RPL38 – Large ribosomal subunit protein eL38, Homo sapiens (entries 1 to 279 of 1116)

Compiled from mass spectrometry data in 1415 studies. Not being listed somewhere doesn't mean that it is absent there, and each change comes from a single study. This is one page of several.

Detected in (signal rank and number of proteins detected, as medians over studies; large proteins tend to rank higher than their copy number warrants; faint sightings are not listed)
• microglia; rank 72 of 7200 (1 study)
• SU-DIPGXIII cells; rank 45 of 2600 (1 study)
• iPSC-derived dopaminergic neurons; rank 88 of 8800 (1 study)
• telencephalic organoids; rank 78 of 5900 (1 study)
• aortic smooth muscle cells; rank 110 of 5300 (1 study)
• QBI-293 cells; rank 130 of 7000 (1 study)
• SK-N-BE(2)-C cells; rank 110 of 4700 (1 study)
• NBL-S cells; rank 110 of 3900 (1 study)
• Flp-In 293 cells; rank 160 of 7700 (1 study)
• IMR-90 cells; rank 160 of 7500 (1 study)
• limbal epithelial stem cells; rank 120 of 4100 (1 study)
• HMy2.C1R cells; rank 180 of 7700 (1 study)
• oral squamous cell carcinoma; rank 140 of 4600 (1 study)
• HEK293 Flp-In cells; rank 200 of 8400 (1 study)
• HEK293A cells; rank 150 of 4400 (1 study)
• NLF cells; rank 130 of 3600 (1 study)
• SU.86.86 cells; rank 200 of 7900 (1 study)
• SK-MEL-239 cells; rank 160 of 4700 (1 study)
• OVCAR-3 cells; rank 200 of 7300 (3 studies, 180 to 380)
• ES-2 cells; rank 160 of 4800 (1 study)
• A431 cells; rank 180 of 6200 (4 studies, 89 to 410)
• lymphoma cell lines; rank 220 of 9100 (1 study)
• JHOC-5 cells; rank 200 of 6900 (2 studies, 150 to 240)
• jejunal enteroids; rank 190 of 6700 (1 study)
• HT-1080 cells; rank 170 of 5000 (5 studies, 52 to 2000)
• NIH:OVCAR-3 cells; rank 180 of 4900 (1 study)
• OV231 cells; rank 210 of 7200 (1 study)
• HEL cells; rank 190 of 5500 (1 study)
• double-positive cells; rank 190 of 5800 (1 study)
• melanoma tumor; rank 140 of 2700 (1 study)
• OV81.2 cells; rank 220 of 7200 (1 study)
• cardiac endothelial cells; rank 240 of 8400 (1 study)
• KM12 cells; rank 200 of 5500 (2 studies, 120 to 270)
• BT40 cells; rank 180 of 4600 (1 study)
• Huh7 cells (Homo sapiens with Zika virus); rank 120 of 1800 (1 study)
• brain endothelial cells; rank 250 of 8500 (1 study)
• BxPC-3 cells; rank 160 of 3300 (3 studies, 160 to 380)
• kidney endothelial cells; rank 260 of 8500 (1 study)
• neurons; rank 220 of 5800 (1 study)
• IMR-32 cells; rank 160 of 3200 (1 study)
• neural stem cells; rank 270 of 8400 (2 studies, 140 to 400)
• C3A cells; rank 170 of 3400 (1 study)
• diffuse intrinsic pontine glioma cells; rank 150 of 2600 (1 study)
• PEO1 cells; rank 240 of 6300 (1 study)
• endothelial colony forming cells; rank 270 of 8300 (1 study)
• IGROV1 cells; rank 220 of 5200 (1 study)
• KM12C cells; rank 250 of 6800 (1 study)
• blood outgrowth endothelial cells; rank 280 of 8300 (1 study)
• leukemic stem/progenitor cells; rank 270 of 7800 (1 study)
• HMEC-1 cells; rank 180 of 3300 (1 study)
• OCI cells; rank 170 of 2900 (1 study)
• lung endothelial cells; rank 290 of 8500 (1 study)
• liver endothelial cells; rank 290 of 8400 (1 study)
• mobilized peripheral blood CD34+ cells; rank 290 of 8300 (1 study)
• AGS cells; rank 250 of 5300 (3 studies, 200 to 600)
• iPSC-derived midbrain dopaminergic neurons; rank 280 of 6800 (2 studies, 120 to 450)
• skin organoid epidermis; rank 290 of 7100 (1 study)
• trophectoderm-like cells; rank 320 of 8600 (1 study)
• AC16 cells; rank 280 of 6500 (2 studies, 200 to 360)
• QH cells; rank 210 of 3500 (1 study)
• LS180 cells; rank 370 of 11000 (1 study)
• OPM-2 cells; rank 330 of 8100 (1 study)
• PSN1 cells; rank 350 of 8900 (1 study)
• OVSAHO cells; rank 260 of 5000 (1 study)
• prostate cancer organoids; rank 310 of 7100 (1 study)
• patient-derived glioblastoma cells; rank 240 of 4100 (1 study)
• Ramos cells; rank 250 of 4500 (5 studies, 88 to 500)
• HT-29 cells; rank 320 of 7100 (6 studies, 160 to 4200)
• LP-1 cells; rank 340 of 8100 (1 study)
• MFM223 and MDA-MB-231 cells; rank 310 of 6900 (1 study)
• KM12SM cells; rank 310 of 6700 (1 study)
• KYSE-270 cells; rank 350 of 8300 (1 study)
• EGI-1 cells; rank 300 of 5800 (1 study)
• VCaP cells; rank 310 of 6300 (2 studies, 270 to 350)
• MelJuSo cells; rank 280 of 5000 (2 studies, 180 to 390)
• MOLM-13 cells; rank 280 of 4800 (4 studies, 170 to 1300)
• brain microvascular endothelial cells; rank 280 of 4900 (5 studies, 260 to 440)
• Huh7 cells (Homo sapiens with Dengue virus); rank 170 of 1800 (1 study)
• SK-MEL-2 cells; rank 330 of 6600 (1 study)
• EA.hy926 cells; rank 360 of 7900 (2 studies, 360 to 370)
• Jurkat cells; rank 320 of 5900 (18 studies, middle half 230 to 620)
• iPSC-derived cardiomyocyte differentiation culture; rank 280 of 4400 (1 study)
• Huh7 cells (Homo sapiens with Poliovirus); rank 180 of 1800 (1 study)
• pluripotent stem cells; rank 320 of 5600 (1 study)
• RD cells; rank 380 of 7700 (2 studies, 230 to 530)
• CaOV3 cells; rank 310 of 5000 (1 study)
• NCI-H2030 cells; rank 330 of 5600 (2 studies, 320 to 330)
• colon cancer cells; rank 340 of 6100 (1 study)
• BE(2)-C cells; rank 320 of 5400 (2 studies, 110 to 530)
• MDA-MB-415 cells; rank 280 of 4000 (1 study)
• MV4-11 cells; rank 350 of 6300 (6 studies, 83 to 1300)
• BLM cells; rank 390 of 7700 (1 study)
• patient-derived tumoroids; rank 360 of 6600 (1 study)
• LPS141 cells; rank 360 of 6600 (1 study)
• HUVEC-CS cells; rank 340 of 5900 (1 study)
• hematopoietic stem cells; rank 270 of 3500 (1 study)
• ChiPS4 cells; rank 290 of 3900 (1 study)
• NCI-H23 cells; rank 360 of 6100 (2 studies, 290 to 430)
• KURAMOCHI cells; rank 340 of 5100 (1 study)
• cultured adipocytes; rank 370 of 6000 (1 study)
• HK-2 cells; rank 320 of 4600 (2 studies, 53 to 590)
• HFE145 cells; rank 240 of 2400 (1 study)
• SW480 cells; rank 390 of 6500 (9 studies, middle half 250 to 520)
• cardiac fibroblasts; rank 270 of 3200 (2 studies, 180 to 370)
• prostate cancer cells; rank 410 of 7100 (3 studies, 260 to 930)
• MCF10A cells; rank 330 of 4500 (10 studies, middle half 290 to 640)
• exocrine pancreas; rank 380 of 5800 (2 studies, 160 to 590)
• amniotic fluid cells; rank 260 of 2700 (1 study)
• MKN45 cells; rank 250 of 2400 (1 study)
• DAOY cells; rank 390 of 5900 (2 studies, 230 to 550)
• BEAS-2B cells; rank 360 of 5100 (2 studies, 360 to 370)
• SK-MEL-147 cells; rank 460 of 8000 (1 study)
• HBEC3-KT cells; rank 350 of 4600 (1 study)
• midbrain organoids; rank 400 of 6300 (1 study)
• SW1463 cells; rank 480 of 8600 (1 study)
• SK-HEP-1 cells; rank 310 of 3600 (1 study)
• adipose-derived stem cells; rank 290 of 3100 (1 study)
• low-grade serous ovarian carcinoma cell lines; rank 380 of 5500 (1 study)
• HAP1 cells; rank 440 of 7000 (12 studies, middle half 280 to 830)
• CHLA-266 cells; rank 280 of 2700 (1 study)
• 1321N1 cells; rank 560 of 11000 (1 study)
• WPMY-1 cells; rank 300 of 3100 (1 study)
• RPMI-8226 cells; rank 380 of 4900 (3 studies, 320 to 1600)
• neural progenitor cells; rank 410 of 5700 (5 studies, 150 to 600)
• A2780 cells; rank 420 of 6100 (4 studies, 170 to 470)
• Huh7 xenograft tumor (Homo sapiens with Mus musculus); rank 360 of 4400 (1 study)
• imBMEP-A cells; rank 320 of 3500 (1 study)
• COR-L24 cells; rank 500 of 8500 (1 study)
• bone marrow; rank 340 of 3800 (2 studies, 260 to 420)
• MOLT-16 cells; rank 320 of 3400 (1 study)
• TT cells; rank 500 of 8100 (1 study)
• T24 cells; rank 370 of 4400 (4 studies, 210 to 1700)
• SH-SY5Y cells; rank 480 of 7100 (16 studies, middle half 340 to 720)
• SW620 cells; rank 410 of 5000 (6 studies, 220 to 630)
• HepG2 cells; rank 450 of 6000 (20 studies, middle half 300 to 820)
• blastocyst; rank 450 of 5800 (1 study)
• valve interstitial cells; rank 520 of 7600 (1 study)
• TIG-3 cells; rank 490 of 6700 (1 study)
• H1792 cells; rank 330 of 2900 (1 study)
• HCC827 cells; rank 410 of 4500 (2 studies, 300 to 520)
• SK-MEL-28 cells; rank 510 of 7000 (2 studies, 450 to 580)
• NUGC-4 cells; rank 300 of 2300 (1 study)
• bone marrow-derived mesenchymal stromal cells; rank 160 of 650 (1 study)
• stratum corneum; rank 360 of 3500 (1 study)
• CCRF-CEM cells; rank 370 of 3600 (1 study)
• SUM159PT cells; rank 460 of 5600 (6 studies, 36 to 2700)
• induced pluripotent stem cells; rank 520 of 7000 (20 studies, middle half 230 to 820)
• 22Rv1 cells; rank 450 of 5200 (7 studies, 290 to 1000)
• iPSC-derived neurons; rank 520 of 6800 (6 studies, 110 to 940)
• HUVEC; rank 490 of 6000 (7 studies, 210 to 1100)
• hESC-derived organoids; rank 530 of 7200 (1 study)
• HEK293 cells; rank 470 of 5500 (52 studies, middle half 280 to 650)
• iPSC-derived endothelial cells; rank 520 of 6700 (1 study)
• HL-60 cells; rank 430 of 4600 (6 studies, 170 to 1600)
• SK-N-BE(2) cells; rank 520 of 6600 (2 studies, 75 to 960)
• LS174T cells; rank 440 of 4700 (2 studies, 430 to 450)
• jejunal mucosa; rank 510 of 6400 (1 study)
• LNCaP AI cells; rank 530 of 6700 (1 study)
• OVCAR-8 cells; rank 500 of 6000 (3 studies, 370 to 740)
• outer foreskin; rank 160 of 600 (1 study)
• duodenum; rank 240 of 1300 (2 studies, 180 to 300)
• K562 cells; rank 500 of 5900 (23 studies, middle half 270 to 1200)
• inner foreskin; rank 160 of 580 (1 study)
• mesangial cells; rank 550 of 6800 (1 study)
• menstrual blood-derived mesenchymal stem cells; rank 240 of 1300 (1 study)
• endometrium; rank 420 of 4000 (1 study)
• KCNR cells; rank 620 of 8700 (1 study)
• HCC1937 cells; rank 430 of 4100 (1 study)
• gingival fibroblasts (Homo sapiens with Human alphaherpesvirus 1); rank 480 of 5200 (1 study)
• NCI-H1650 cells; rank 390 of 3300 (1 study)
• rectal cancer; rank 430 of 4000 (1 study)
• CD4+CCR6+ T cells; rank 480 of 5000 (1 study)
• brainstem organoids; rank 370 of 3000 (1 study)
• HGEK-16 gingival keratinocytes; rank 380 of 3100 (1 study)
• Purkinje cells; rank 400 of 3400 (1 study)
• MEG-01 cells; rank 580 of 7300 (2 studies, 480 to 680)
• A375 cells; rank 510 of 5600 (16 studies, middle half 400 to 900)
• SaOS-2 cells; rank 500 of 5400 (2 studies, 180 to 820)
• colon goblet cells; rank 560 of 6800 (1 study)
• umbilical vein endothelial cells; rank 500 of 5400 (5 studies, 380 to 720)
• P12-ICHIKAWA cells; rank 400 of 3300 (1 study)
• LUHMES cells; rank 470 of 4700 (2 studies, 210 to 740)
• OCI-AML3 cells; rank 450 of 4300 (3 studies, 350 to 2400)
• H4 cells; rank 490 of 5100 (1 study)
• MM.1S cells; rank 520 of 5600 (8 studies, middle half 490 to 1400)
• ACHN cells; rank 410 of 3400 (1 study)
• dermal fibroblasts; rank 500 of 5000 (9 studies, middle half 320 to 680)
• triple-negative breast cancer cells; rank 340 of 2300 (1 study)
• tumor-associated macrophages; rank 480 of 4700 (2 studies, 460 to 500)
• MUTZ-3 cells; rank 460 of 4200 (1 study)
• brain organoids (Homo sapiens with Oropouche virus); rank 520 of 5200 (1 study)
• NCI-H292 cells; rank 550 of 6000 (1 study)
• vertebra; rank 540 of 5700 (1 study)
• MDA-MB-468 cells; rank 540 of 5600 (5 studies, 470 to 820)
• DLD-1 cells; rank 470 of 4200 (8 studies, middle half 240 to 530)
• HGEK-16 gingival keratinocytes (Homo sapiens with Aggregatibacter aphrophilus with Aggregatibacter actinomycetemcomitans); rank 420 of 3300 (1 study)
• MCF7 cells; rank 500 of 4600 (33 studies, middle half 340 to 960)
• SK-OV-3 cells; rank 460 of 3900 (5 studies, 81 to 1500)
• teratoma; rank 430 of 3400 (1 study)
• CD34+ bone marrow cells; rank 480 of 4100 (1 study)
• PNT1A cells; rank 540 of 5300 (1 study)
• HGEK-16 gingival keratinocytes (Homo sapiens with Aggregatibacter actinomycetemcomitans); rank 430 of 3300 (1 study)
• VL-17A cells; rank 580 of 6100 (1 study)
• SeAx cells; rank 440 of 3500 (1 study)
• MDA-MB-231-LM2 cells; rank 560 of 5600 (1 study)
• HGEK-16 gingival keratinocytes (Homo sapiens with Aggregatibacter aphrophilus); rank 430 of 3300 (1 study)
• PC-3 cells; rank 580 of 5800 (8 studies, middle half 410 to 880)
• MEL202 R625G-DEG cells; rank 670 of 7900 (1 study)
• A549-ACE2 cells (Homo sapiens with Severe acute respiratory syndrome-related coronavirus); rank 580 of 5700 (1 study)
• neuroepithelial stem cells; rank 440 of 3200 (1 study)
• ACH-3P cells; rank 400 of 2600 (1 study)
• H1299 cells; rank 670 of 7300 (3 studies, 190 to 4400)
• Caki-2 cells; rank 450 of 3300 (1 study)
• MAST109 cells; rank 740 of 8700 (1 study)
• iPSC-derived podocytes; rank 460 of 3400 (1 study)
• ReN-derived astrocytes; rank 380 of 2300 (1 study)
• SNU-C5 cells (Homo sapiens with Escherichia coli); rank 760 of 9100 (1 study)
• keratinocytes; rank 510 of 4100 (6 studies, 220 to 960)
• iPSC-derived cardiomyocytes; rank 550 of 4600 (8 studies, middle half 510 to 940)
• Huh1 cells; rank 620 of 5900 (2 studies, 110 to 1100)
• skin dermal-epidermal junction; rank 240 of 920 (1 study)
• iPSC-derived astrocytes (Homo sapiens with JC polyomavirus); rank 700 of 7600 (1 study)
• intermediate monocytes; rank 520 of 4100 (1 study)
• Merkel cell carcinoma xenograft tumor (Homo sapiens with Mus musculus); rank 840 of 11000 (1 study)
• HD-MB03 cells; rank 530 of 4300 (2 studies, 410 to 650)
• Caki-1 cells; rank 380 of 2200 (3 studies, 210 to 760)
• WaGa cells (Homo sapiens with Merkel cell polyomavirus); rank 530 of 4200 (1 study)
• differentiated SH-SY5Y cells; rank 300 of 1300 (1 study)
• pancreas; rank 490 of 3600 (6 studies, 320 to 790)
• AMO-1 cells; rank 520 of 3900 (2 studies, 360 to 680)
• WM239A cells; rank 700 of 7200 (1 study)
• SNU-C5 cells; rank 740 of 8000 (1 study)
• Panc-1 cells; rank 510 of 3800 (8 studies, middle half 430 to 720)
• HEK293T cells; rank 590 of 5100 (46 studies, middle half 280 to 920)
• C-33 A cells; rank 310 of 1400 (1 study)
• coronary artery endothelial cells; rank 520 of 3900 (4 studies, 480 to 1700)
• SK-BR-3 cells; rank 620 of 5600 (3 studies, 240 to 750)
• jejunal enterocytes; rank 650 of 6200 (1 study)
• bone marrow mesenchymal progenitor cells; rank 490 of 3500 (1 study)
• vertebra bone marrow; rank 620 of 5400 (1 study)
• THP-1 macrophages; rank 530 of 4000 (10 studies, middle half 340 to 700)
• epidermal keratinocytes; rank 460 of 2900 (3 studies, 200 to 770)
• glioma stem cells; rank 710 of 7000 (3 studies, 82 to 1000)
• Huh7 cells; rank 680 of 6500 (14 studies, middle half 250 to 900)
• HSB-2 cells; rank 490 of 3300 (1 study)
• Mast97 cells; rank 790 of 8700 (1 study)
• pheochromocytoma cells; rank 510 of 3600 (1 study)
• fibroblasts; rank 640 of 5700 (6 studies, 140 to 2500)
• esophageal epithelium; rank 420 of 2500 (1 study)
• germinal vesicle oocytes; rank 660 of 6000 (1 study)
• BJ-5ta cells; rank 690 of 6400 (1 study)
• CuFi-5 cells; rank 520 of 3700 (1 study)
• astrocytes; rank 540 of 4000 (3 studies, 450 to 1200)
• cardiac microtissue; rank 490 of 3300 (1 study)
• skin tumor; rank 510 of 3500 (2 studies, 210 to 810)
• lung adenocarcinoma cells; rank 720 of 7100 (2 studies, 520 to 930)
• PEER cells; rank 500 of 3400 (1 study)
• ECRF24 cells; rank 500 of 3300 (1 study)
• H9 embryonic stem cells; rank 580 of 4600 (1 study)
• articular chondrocytes; rank 550 of 4000 (2 studies, 380 to 720)
• pancreatic cancer cells; rank 690 of 6300 (3 studies, 140 to 1600)
• DU145 cells; rank 690 of 6200 (2 studies, 450 to 920)
• RKO cells; rank 640 of 5200 (9 studies, middle half 460 to 1100)
• pelvis bone marrow; rank 650 of 5500 (1 study)
• THP-1 cells (Homo sapiens with Mycobacterium marinum); rank 490 of 3100 (1 study)
• mesenchymal stem cells; rank 620 of 4800 (4 studies, 270 to 2100)
• HCT116 cells; rank 640 of 5100 (34 studies, middle half 410 to 920)
• peripheral blood AML blasts; rank 670 of 5500 (1 study)
• MKL-1 cells (Homo sapiens with Merkel cell polyomavirus); rank 560 of 3900 (1 study)
• LN-229 cells; rank 480 of 2900 (1 study)
• T-REx-293 cells; rank 760 of 7100 (2 studies, 520 to 1000)
• gastric cancer cell lines; rank 780 of 7500 (1 study)
• mature monocyte-derived dendritic cells (Homo sapiens with human herpesvirus 1); rank 560 of 3800 (1 study)
• monocyte-derived mature dendritic cells; rank 570 of 3900 (1 study)
• LN-18 cells; rank 430 of 2300 (1 study)
• T2 cells; rank 630 of 4700 (1 study)
• OE33 cells; rank 620 of 4600 (2 studies, 160 to 1100)
• SUP-T1 cells; rank 480 of 2700 (2 studies, 290 to 670)
• A549 cells (Homo sapiens with Severe acute respiratory syndrome coronavirus 2); rank 590 of 4100 (4 studies, 270 to 1600)